**PC O-34:2**

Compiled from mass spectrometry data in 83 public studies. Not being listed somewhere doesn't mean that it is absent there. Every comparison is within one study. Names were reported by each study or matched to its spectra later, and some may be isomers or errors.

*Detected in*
  liver (Mus musculus) | 9 studies
  blood plasma (Homo sapiens) | 8 studies
  blood serum (Homo sapiens) | 6 studies
  blood serum (Mus musculus) | 5 studies
  blood plasma (Mus musculus) | 5 studies
  brain (Mus musculus) | 3 studies
  skeletal muscle (Mus musculus) | 3 studies
  heart (Mus musculus) | 3 studies
  cerebral cortex (Mus musculus) | 3 studies
  blood serum (Rattus norvegicus) | 3 studies
  peritoneal macrophages (Mus musculus) | 2 studies
  bone marrow-derived macrophages (Mus musculus) | 2 studies
  basal ganglia (Mus musculus) | 2 studies
  cerebellum (Mus musculus) | 2 studies
  hippocampus (Mus musculus) | 2 studies
  hypothalamus (Mus musculus) | 2 studies
  medulla (Mus musculus) | 2 studies
  midbrain (Mus musculus) | 2 studies
  olfactory bulb (Mus musculus) | 2 studies
  pons (Mus musculus) | 2 studies
  thalamus (Mus musculus) | 2 studies
  lung (Mus musculus) | 2 studies
  blood plasma (Rattus norvegicus) | 2 studies
  liver (Rattus norvegicus) | 2 studies
  blood plasma (Bos taurus) | 1 study
  follicular fluid (Bos taurus) | 1 study
  blood serum (Bos taurus) | 1 study
  ileum (Canis lupus familiaris) | 1 study
  duodenum (Canis lupus familiaris) | 1 study
  colon (Canis lupus familiaris) | 1 study
  rectum (Canis lupus familiaris) | 1 study
  blood plasma (Canis lupus familiaris) | 1 study
  skeletal muscle (Danio rerio) | 1 study
  whole body (Haemonchus contortus) | 1 study
  HEK293 cells (Homo sapiens) | 1 study
  subcutaneous adipose tissue (Homo sapiens) | 1 study
  visceral adipose tissue (Homo sapiens) | 1 study
  bronchoalveolar lavage fluid (Homo sapiens) | 1 study
  K562 cells (Homo sapiens) | 1 study
  CD4+ T cells (Homo sapiens) | 1 study
  breast milk (Homo sapiens) | 1 study
  liver (Homo sapiens) | 1 study
  melanoma xenograft tumor (Homo sapiens with Mus musculus) | 1 study
  22Rv1 cells (Homo sapiens) | 1 study
  induced pluripotent stem cells (Homo sapiens) | 1 study
  pluripotent stem cells (Homo sapiens) | 1 study
  definitive endoderm (Homo sapiens) | 1 study
  anterior foregut endoderm (Homo sapiens) | 1 study
  lung progenitor cells (Homo sapiens) | 1 study
  hepatocytes (Homo sapiens) | 1 study
  HCT116 cells (Homo sapiens) | 1 study
  brain organoids (Homo sapiens) | 1 study
  HCT116 spheroids (Homo sapiens) | 1 study
  HT-29 spheroids (Homo sapiens) | 1 study
  feces (Homo sapiens) | 1 study
  MIA PaCa-2 cells (Homo sapiens) | 1 study
  frontal cortex (Homo sapiens) | 1 study
  blood (Homo sapiens) | 1 study
  HT-1080 cells (Homo sapiens) | 1 study
  juvenile whole animal (Metacarcinus magister) | 1 study
  whole animal (Metacarcinus magister) | 1 study
  C2C12 cells (Mus musculus) | 1 study
  adrenal gland (Mus musculus) | 1 study
  brown adipose tissue (Mus musculus) | 1 study
  eye (Mus musculus) | 1 study
  feces (Mus musculus) | 1 study
  kidney (Mus musculus) | 1 study
  small intestine (Mus musculus) | 1 study
  testis (Mus musculus) | 1 study
  white adipose tissue (Mus musculus) | 1 study
  cecal contents (Mus musculus) | 1 study
  gastric antrum (Mus musculus) | 1 study
  gastric corpus (Mus musculus) | 1 study
  epididymal adipose tissue (Mus musculus) | 1 study
  entorhinal cortex (Mus musculus) | 1 study
  primary visual cortex (Mus musculus) | 1 study
  cortical neurons (Mus musculus) | 1 study
  retina (Mus musculus) | 1 study
  blood serum (Mus musculus with Toxoplasma gondii) | 1 study
  lung (Mus musculus with Mycobacterium tuberculosis) | 1 study
  spinal cord (Mus musculus) | 1 study
  heart ventricle (Mus musculus) | 1 study
  mPDAC1 cells (Mus musculus) | 1 study
  pancreatic tumor cancer cells (Mus musculus) | 1 study
  pancreatic cancer cells (Mus musculus) | 1 study
  blood serum (Oncorhynchus mykiss) | 1 study
  hippocampus (Rattus norvegicus) | 1 study
  gastrocnemius muscle (Rattus norvegicus) | 1 study
  heart (Rattus norvegicus) | 1 study
  kidney (Rattus norvegicus) | 1 study
  lung (Rattus norvegicus) | 1 study

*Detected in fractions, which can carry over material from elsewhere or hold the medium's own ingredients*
  corpus luteum, lipid droplets (Bos taurus) | 1 study
  culture medium (Cricetulus griseus) | 1 study
  endometrial mesenchymal stem cells, culture medium (Homo sapiens) | 1 study
  skeletal muscle, mitochondria (Homo sapiens) | 1 study
  frontal cortex, extracellular vesicles (Homo sapiens) | 1 study
  gastric antrum, isolated glands (Mus musculus) | 1 study
  gastric corpus, isolated glands (Mus musculus) | 1 study
  skeletal muscle, mitochondria (Mus musculus) | 1 study
  kidney cortex, mitochondria (Rattus norvegicus) | 1 study

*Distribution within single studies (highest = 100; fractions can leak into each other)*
  Mus musculus: pons 100, medulla 99, basal ganglia 88, midbrain 78, down to cerebral cortex 45

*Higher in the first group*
  plasma of mice bearing A375 human melanoma xenografts | long-chain triglyceride ketogenic diet vs control diet | 1.7× (n=11)
  plasma of mice bearing A375 human melanoma xenografts | LCT-MCT ketogenic diet vs control diet | 1.7× (n=10)
  plasma of mice bearing WM3000 human melanoma xenografts | long-chain triglyceride ketogenic diet vs control diet | 2.2× (n=12)
  plasma of mice bearing WM3000 human melanoma xenografts | LCT-MCT ketogenic diet vs control diet | 2.4× (n=12); this study has 4 more such comparisons
  blood plasma of B16F10 melanoma-bearing C57BL/6 mice | SCD inhibitor CAY10566 vs vehicle, both on low oleic acid diet | 1.9× (n=6)
  blood plasma of 26-week-old female mice | alkylglycerol diet vs standard chow, in dilated cardiomyopathy | 13× (n=7)
  blood plasma of 26-week-old female mice | alkylglycerol diet vs standard chow, in non-transgenic mice | 11× (n=11)
  blood plasma of 26-week-old male mice | alkylglycerol diet vs standard chow, in dilated cardiomyopathy | 8× (n=8)
  serum of adult male C57BL/6 mice | deoxycholic acid in drinking water vs plain water, both on chow diet | 1.7× (n=11)
  brain of Plp1-iCKO-Myrf mice | Cre-positive (Myrf loss) vs Cre-negative, 6 weeks after tamoxifen | 1.7× (n=3)
  human HCT 116 colorectal cancer spheroids | cerulenin (IC50, 48 h) vs control | 1.7× (n=5)
  ventricles of 26-week-old female mice | alkylglycerol diet vs standard chow, in dilated cardiomyopathy | 16× (n=7)
  ventricles of 26-week-old female mice | alkylglycerol diet vs standard chow, in non-transgenic mice | 28× (n=11)
  ventricles of 26-week-old male mice | alkylglycerol diet vs standard chow, in dilated cardiomyopathy | 14× (n=8)
  ventricles of 26-week-old male mice | alkylglycerol diet vs standard chow, in non-transgenic mice | 23× (n=7)
  kidney of 8-10 week old male C57BL/6J mice | Fads2 knockout vs wild type | 1.7× (n=3)
  liver of 8-10 week old male C57BL/6J mice | Fads2 knockout vs wild type | 1.9× (n=3)
  liver of pregnant mice at gestational day 17 | LPS (5 h) vs vehicle | 1.5× (n=7)
  lung of adult female BALB/c mice | 4 weeks after Mycobacterium tuberculosis infection vs uninfected | 2.2× (n=6)
  lung of adult female BALB/c mice | 12 weeks after Mycobacterium tuberculosis infection vs uninfected | 1.7× (n=5)
  mouse pancreatic ductal adenocarcinoma mPDAC1 cells cultured in RPMI | alpha-eleostearic acid (50 uM, 24 h) vs vehicle, in RPMI | 3.4× (n=3)
  mouse mPDAC1 pancreatic cancer cells cultured in RPMI | tung oil-BSA vs fatty acid-free BSA, cells in RPMI | 3.5× (n=3)
  KrasG12D; Trp53-null mouse pancreatic ductal adenocarcinoma cells (mPDAC1) cultured in RPMI-1640 | lipid-depleted vs lipid-replete serum, in RPMI | 1.6× (n=3)
  femoral muscle of male C57BL/6J mice | aged (112 weeks) vs young (8 weeks) | 1.9× (n=5)
  testis of 8-10 week old male C57BL/6J mice | Fads2 knockout vs wild type | 1.9× (n=3)

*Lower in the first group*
  blood plasma of fasted adult Beagle dogs in the tetracosactide study | tetracosactide (25 weeks) vs before treatment | 1.7× (n=6)
  plasma of female mice with experimental autoimmune encephalomyelitis | lauric acid-rich diet vs normal chow, both with vehicle | 2.6× (n=9)
  blood plasma of adult male FVB/NJ mice | streptozotocin-induced diabetes (16 weeks) vs non-diabetic vehicle | 1.9× (n=6)
  brain of Plp1-iCKO-Myrf mice | Cre-positive (Myrf loss) vs Cre-negative, 18 weeks after tamoxifen | 1.5× (n=6)
  brain of Plp1-iCKO-Myrf mice | Cre-positive (Myrf loss) vs Cre-negative, 24 weeks after tamoxifen | 1.6× (n=4)
  human iPSC-derived brain organoids | PTEN, TP53, CDKN2A and CDKN2B knockout vs wild type, both 1 month old | 2.1× (n=5)
  breast milk of lactating women | 3 months after delivery vs at delivery | 2.4× (n=44)
  mitochondria isolated from skeletal muscle of adult male mice | skeletal muscle Nampt knockout vs wild type, both after acute running | 1.7× (n=9)
  spinal cord of Plp1-iCKO-Myrf mice | Cre-positive (Myrf loss) vs Cre-negative, 18 weeks after tamoxifen | 3× (n=8)
  spinal cord of Plp1-iCKO-Myrf mice | Cre-positive (Myrf loss) vs Cre-negative, 24 weeks after tamoxifen | 3.9× (n=3)

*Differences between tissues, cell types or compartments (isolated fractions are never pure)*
  Mus musculus | bone marrow-derived macrophages vs resident peritoneal macrophages | 2.8× lower (n=6)
  brain regions of 92-week-old wild-type C57BL/6N mice | hippocampus vs cerebral cortex | 1.7× higher (n=16)